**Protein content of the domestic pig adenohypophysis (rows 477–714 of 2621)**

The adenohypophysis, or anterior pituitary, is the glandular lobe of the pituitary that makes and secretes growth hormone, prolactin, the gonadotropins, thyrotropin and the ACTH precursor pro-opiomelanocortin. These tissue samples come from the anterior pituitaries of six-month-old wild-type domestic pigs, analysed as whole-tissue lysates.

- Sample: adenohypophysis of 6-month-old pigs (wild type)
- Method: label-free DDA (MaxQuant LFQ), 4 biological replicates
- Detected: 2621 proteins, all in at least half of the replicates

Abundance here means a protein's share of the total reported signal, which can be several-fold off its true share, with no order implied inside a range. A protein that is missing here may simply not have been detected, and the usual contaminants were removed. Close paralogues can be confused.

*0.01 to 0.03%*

| id | protein |
| --- | --- |
| ACY1 | Aminoacylase-1 |
| AK1 | Adenylate kinase isoenzyme 1 |
| ANXA1 | Annexin A1 |
| ANXA4 | Annexin A4 |
| ATP6V1H | V-type proton ATPase subunit H |
| CAPN1 | Calpain-1 catalytic subunit |
| CAPNS1 | Calpain small subunit 1 |
| CAT | Catalase |
| CDC42 | Cell division control protein 42 homolog |
| COPS4 | COP9 signalosome complex subunit 4 |
| DSTN | Destrin |
| EIF2S3 | Eukaryotic translation initiation factor 2 subunit 3 |
| EIF4A3 | Eukaryotic initiation factor 4A-III |
| ERO1A | ERO1-like protein alpha |
| ESD | S-formylglutathione hydrolase |
| ETFB | Electron transfer flavoprotein subunit beta |
| FABP4 | Fatty acid-binding protein, adipocyte |
| FH | Fumarate hydratase, mitochondrial |
| GALM | Galactose mutarotase |
| GSTO1 | Glutathione S-transferase omega-1 |
| HADH | Hydroxyacyl-coenzyme A dehydrogenase, mitochondrial |
| MAOA | Amine oxidase [flavin-containing] A |
| MAOB | Amine oxidase [flavin-containing] B |
| MT-CO2 | Cytochrome c oxidase subunit 2 |
| NME2 | Nucleoside diphosphate kinase B |
| NP_001090924 | F-actin-capping protein subunit alpha-2 |
| NP_001090942 | cytochrome c oxidase subunit 6C |
| NP_001090973 | heat shock protein 105 kDa |
| NP_001093658 | calpain-2 catalytic subunit |
| NP_001106907 | alpha-2-macroglobulin receptor-associated protein precursor |
| NP_001116568 | hsp90 co-chaperone Cdc37 |
| NP_001116644 | glycogen phosphorylase, liver form |
| NP_001121929 | pre-mRNA-processing factor 19 |
| NP_001128438 | DCC-interacting protein 13-alpha |
| NP_001131101 | endoplasmic reticulum resident protein 44 precursor |
| NP_001138373 | proteasome subunit alpha type-5 |
| NP_001155875 | ubiquitin thioesterase OTUB1 |
| NP_001161107 | isovaleryl-CoA dehydrogenase, mitochondrial |
| NP_001171999 | ran-specific GTPase-activating protein |
| NP_001172068 | sialic acid synthase |
| NP_001177113 | dnaJ homolog subfamily C member 3 precursor |
| NP_001177156 | NHP2-like protein 1 |
| NP_001177161 | 2,4-dienoyl-CoA reductase, mitochondrial |
| NP_001177168 | actin-related protein 2/3 complex subunit 2 |
| NP_001191212 | 40S ribosomal protein S4, X isoform |
| NP_001230423 | UPF0568 protein C14orf166 homolog |
| NP_001230424 | cytoplasmic dynein 1 intermediate chain 2 |
| NP_001230514 | ras-related C3 botulinum toxin substrate 1 |
| NP_001230536 | translin-associated protein X |
| NP_001230796 | ruvB-like 2 |
| NP_001231066 | ATP synthase subunit g, mitochondrial |
| NP_001231080 | 26S protease regulatory subunit 4 |
| NP_001231150 | RNA-binding protein 14 |
| NP_001231189 | arginine--tRNA ligase, cytoplasmic |
| NP_001231282 | proteasome subunit beta type-1 |
| NP_001231327 | pyruvate dehydrogenase E1 component subunit beta, mitochondrial |
| NP_001231397 | proteasome subunit alpha type-4 |
| NP_001231470 | mannose-1-phosphate guanyltransferase beta |
| NP_001231479 | dual specificity mitogen-activated protein kinase kinase 2 |
| NP_001231569 | reticulon-1 isoform 1 |
| NP_001231660 | adseverin |
| NP_001233132 | ATP-dependent RNA helicase DDX3X |
| NP_001302639 | tubulin alpha-1A chain |
| NP_998952 | alpha-1-antichymotrypsin 2 precursor |
| PCMT1 | Protein-L-isoaspartate(D-aspartate) O-methyltransferase |
| PDXK | Pyridoxal kinase |
| PGRMC1 | Membrane-associated progesterone receptor component 1 |
| PPP2CA | Serine/threonine-protein phosphatase 2A catalytic subunit alpha isoform |
| PSMC5 | 26S proteasome regulatory subunit 8 |
| RAB11A | Ras-related protein Rab-11A |
| RPL22 | Large ribosomal subunit protein eL22 |
| RPL23 | Large ribosomal subunit protein uL14 |
| RPL3 | Large ribosomal subunit protein uL3 |
| RPS18 | Small ribosomal subunit protein uS13 |
| SRSF2 | Serine/arginine-rich splicing factor 2 |
| SUCLG1 | Succinate--CoA ligase [ADP/GDP-forming] subunit alpha, mitochondrial |
| TIMP1 | Metalloproteinase inhibitor 1 |
| TMSB10 | Thymosin beta-10 |
| TPM4 | Tropomyosin alpha-4 chain |
| VAPB | Vesicle-associated membrane protein-associated protein B |
| WFDC2 | WAP four-disulfide core domain protein 2 |
| XP_001924364 | C-1-tetrahydrofolate synthase, cytoplasmic isoform X1 |
| XP_001924480 | proteasome subunit beta type-5 |
| XP_001925705 | serine--tRNA ligase, cytoplasmic |
| XP_001926332 | short/branched chain specific acyl-CoA dehydrogenase, mitochondrial |
| XP_001926855 | leucine zipper transcription factor-like protein 1 isoform X2 |
| XP_001927475 | ADP/ATP translocase 2 |
| XP_001927837 | annexin A7 isoform X2 |
| XP_001927901 | UV excision repair protein RAD23 homolog B |
| XP_001927992 | lactoylglutathione lyase |
| XP_001928025 | proteasome subunit alpha type-3 |
| XP_001928829 | splicing factor 3B subunit 1 isoform X1 |
| XP_001928898 | LDLR chaperone MESD |
| XP_001928957 | endophilin-B2 isoform X11 |
| XP_003122486 | NADH dehydrogenase |
| XP_003123039 | ATP synthase subunit delta, mitochondrial |
| XP_003123542 | 6-phosphogluconolactonase isoform X1 |
| XP_003123584 | coatomer subunit epsilon |
| XP_003123949 | isochorismatase domain-containing protein 1 |
| XP_003124018 | heterogeneous nuclear ribonucleoprotein A0 |
| XP_003124036 | catenin alpha-1 |
| XP_003124275 | 26S proteasome non-ATPase regulatory subunit 13 |
| XP_003125038 | mannosyl-oligosaccharide glucosidase |
| XP_003125080 | sepiapterin reductase |
| XP_003125491 | cytochrome c1, heme protein, mitochondrial |
| XP_003126030 | NADH-cytochrome b5 reductase 3-like |
| XP_003126145 | peptidyl-prolyl cis-trans isomerase FKBP11 |
| XP_003126970 | nuclear transport factor 2 |
| XP_003127229 | 40S ribosomal protein S19 isoform X2 |
| XP_003127625 | procollagen-lysine,2-oxoglutarate 5-dioxygenase 1 |
| XP_003127871 | palmitoyl-protein thioesterase 1 |
| XP_003128059 | UMP-CMP kinase |
| XP_003128181 | 40S ribosomal protein S5 |
| XP_003131314 | beta-2-glycoprotein 1 isoform X1 |
| XP_003131544 | 26S proteasome non-ATPase regulatory subunit 3 |
| XP_003132080 | fatty aldehyde dehydrogenase isoform X2 |
| XP_003132357 | succinate--CoA ligase |
| XP_003133690 | fibronectin |
| XP_003134100 | endoplasmic reticulum-Golgi intermediate compartment protein 1 isoform X2 |
| XP_003135349 | ribose-phosphate pyrophosphokinase 1 |
| XP_003353925 | mitochondrial carrier homolog 2 |
| XP_003353965 | reticulocalbin-1 |
| XP_003356111 | synaptotagmin-5 isoform X1 |
| XP_003359464 | kinesin heavy chain |
| XP_003360292 | pyruvate dehydrogenase E1 component subunit alpha, somatic form, mitochondrial |
| XP_003482611 | signal peptidase complex subunit 2 |
| XP_003483187 | glycerol-3-phosphate dehydrogenase 1-like protein |
| XP_003484071 | calumenin isoform X1 |
| XP_005653913 | septin-9 |
| XP_005654507 | myelin expression factor 2 isoform X2 |
| XP_005656340 | reticulocalbin-2 isoform X2 |
| XP_005656456 | methylmalonate-semialdehyde dehydrogenase |
| XP_005656706 | prolargin |
| XP_005657399 | RNA-binding protein EWS isoform X11 |
| XP_005660807 | peptidyl-prolyl cis-trans isomerase FKBP2 isoform X2 |
| XP_005660949 | catenin delta-1 isoform X7 |
| XP_005660979 | 26S protease regulatory subunit 6A isoform X2 |
| XP_005661508 | vesicular integral-membrane protein VIP36 isoform X1 |
| XP_005662358 | fumarylacetoacetate hydrolase domain-containing protein 2 |
| XP_005662840 | 40S ribosomal protein S7 |
| XP_005663935 | CD63 antigen |
| XP_005663949 | prostaglandin E synthase 3 isoform X2 |
| XP_005666204 | cytochrome c oxidase subunit 5A, mitochondrial |
| XP_005670765 | short-chain specific acyl-CoA dehydrogenase, mitochondrial isoform X1 |
| XP_005670994 | catechol O-methyltransferase isoform X1 |
| XP_005671069 | ankyrin-3 |
| XP_005671982 | lupus La protein |
| XP_005673406 | transmembrane emp24 domain-containing protein 4 isoform X2 |
| XP_013834051 | 60S ribosomal protein L9 isoform X1 |
| XP_013834901 | thy-1 membrane glycoprotein isoform X1 |
| XP_013839642 | 26S proteasome non-ATPase regulatory subunit 14 |
| XP_013841828 | septin-6 isoform X4 |
| XP_013842725 | guanine nucleotide-binding protein G(I)/G(S)/G(T) subunit beta-3 isoform X1 |
| XP_013844819 | 3-hydroxybutyrate dehydrogenase type 2 |
| XP_013851035 | RNA-binding protein FUS isoform X1 |
| XP_013854580 | histone-binding protein RBBP4 |
| XP_020918538 | platelet-activating factor acetylhydrolase IB subunit beta |
| XP_020920464 | kinesin-1 heavy chain |
| XP_020921077 | paraspeckle component 1 isoform X1 |
| XP_020921673 | eukaryotic initiation factor 4A-I isoform X1 |
| XP_020921924 | pigment epithelium-derived factor isoform X1 |
| XP_020922420 | probable ATP-dependent RNA helicase DDX5 isoform X2 |
| XP_020922719 | LIM and SH3 domain protein 1 isoform X1 |
| XP_020922794 | prohibitin |
| XP_020923668 | TOM1-like protein 2 isoform X4 |
| XP_020923822 | 26S proteasome non-ATPase regulatory subunit 5 |
| XP_020924534 | protein ABHD14B |
| XP_020924726 | filamin-B isoform X7 |
| XP_020924841 | 26S proteasome non-ATPase regulatory subunit 6 |
| XP_020925101 | ruvB-like 1 isoform X1 |
| XP_020925797 | serine/threonine-protein kinase PAK 2 |
| XP_020926319 | laminin subunit beta-2 |
| XP_020926442 | 1,4-alpha-glucan-branching enzyme |
| XP_020926755 | collagen alpha-1(VI) chain |
| XP_020927108 | ATP synthase-coupling factor 6, mitochondrial |
| XP_020927606 | heterogeneous nuclear ribonucleoprotein H3 isoform X1 |
| XP_020928876 | programmed cell death protein 4 |
| XP_020928882 | CDGSH iron-sulfur domain-containing protein 1 |
| XP_020929524 | core histone macro-H2A.2 |
| XP_020930257 | septin-2 isoform X2 |
| XP_020930319 | signal transducer and activator of transcription 1 isoform X4 |
| XP_020930478 | phenylalanine--tRNA ligase beta subunit isoform X1 |
| XP_020931439 | glycerol-3-phosphate dehydrogenase, mitochondrial isoform X3 |
| XP_020932267 | activated RNA polymerase II transcriptional coactivator p15 |
| XP_020932303 | threonine--tRNA ligase, cytoplasmic |
| XP_020932933 | eukaryotic translation initiation factor 6 isoform X1 |
| XP_020932993 | microtubule-associated protein RP/EB family member 1 isoform X1 |
| XP_020933269 | dnaJ homolog subfamily C member 5 isoform X1 |
| XP_020934146 | myotrophin isoform X1 |
| XP_020934269 | secernin-1 |
| XP_020934302 | calcium/calmodulin-dependent protein kinase type II subunit beta isoform X8 |
| XP_020934317 | histone H2A.V |
| XP_020934722 | 2-oxoglutarate dehydrogenase, mitochondrial isoform X3 |
| XP_020935324 | heterogeneous nuclear ribonucleoprotein H2 |
| XP_020935558 | synaptotagmin-like protein 4 |
| XP_020935759 | nucleosome assembly protein 1-like 4 isoform X2 |
| XP_020935844 | E3 ubiquitin-protein ligase HUWE1 isoform X8 |
| XP_020936361 | SH3 domain-binding glutamic acid-rich-like protein isoform X2 |
| XP_020936403 | glucose-6-phosphate 1-dehydrogenase isoform X1 |
| XP_020936413 | V-type proton ATPase subunit S1 |
| XP_020936421 | tetraspanin-7 |
| XP_020936710 | dipeptidyl peptidase 2 isoform X1 |
| XP_020936881 | 14 kDa phosphohistidine phosphatase isoform X8 |
| XP_020937308 | cysteine-rich protein 2 isoform X2 |
| XP_020938472 | splicing factor 3B subunit 2 isoform X5 |
| XP_020938823 | very-long-chain 3-oxoacyl-CoA reductase isoform X1 |
| XP_020940092 | clathrin light chain B isoform X4 |
| XP_020940443 | transforming growth factor-beta-induced protein ig-h3 |
| XP_020940687 | 40S ribosomal protein S14 |
| XP_020941195 | ATP synthase subunit f, mitochondrial isoform X1 |
| XP_020942212 | 40S ribosomal protein S15a isoform X1 |
| XP_020942757 | U5 small nuclear ribonucleoprotein 200 kDa helicase isoform X1 |
| XP_020942944 | MICOS complex subunit MIC60 isoform X5 |
| XP_020943095 | brefeldin A-inhibited guanine nucleotide-exchange protein 3 isoform X1 |
| XP_020943143 | exportin-1 isoform X1 |
| XP_020943263 | serine/arginine-rich splicing factor 7 isoform X6 |
| XP_020943699 | eukaryotic translation initiation factor 3 subunit C |
| XP_020944221 | V-type proton ATPase subunit C 1 isoform X1 |
| XP_020944244 | 60S ribosomal protein L30 isoform X1 |
| XP_020945244 | transgelin-2 |
| XP_020946117 | elongation factor 1-delta isoform X1 |
| XP_020947226 | transmembrane protein 263 |
| XP_020948951 | NAD-dependent malic enzyme, mitochondrial |
| XP_020949365 | cytochrome c oxidase subunit 4 isoform 1, mitochondrial |
| XP_020949905 | vacuolar protein sorting-associated protein 35 |
| XP_020950013 | coiled-coil domain-containing glutamate-rich protein 2 isoform X3 |
| XP_020950042 | 26S protease regulatory subunit 6B |
| XP_020950929 | vesicle-associated membrane protein 3 |
| XP_020952325 | microtubule-associated protein 1A isoform X2 |
| XP_020953010 | EH domain-containing protein 4 |
| XP_020953089 | 45 kDa calcium-binding protein isoform X2 |
| XP_020953511 | 60S ribosomal protein L10a isoform X1 |
| XP_020953697 | DNA-(apurinic or apyrimidinic site) lyase isoform X1 |
| XP_020954305 | serine/arginine-rich splicing factor 3 |
| XP_020955153 | acyl-coenzyme A thioesterase 1-like |
| XP_020957372 | inorganic pyrophosphatase 2, mitochondrial isoform X1 |
| XP_020957399 | rap1 GTPase-GDP dissociation stimulator 1 isoform X1 |
| XP_020957559 | guanine nucleotide-binding protein G(I)/G(S)/G(O) subunit gamma-2 |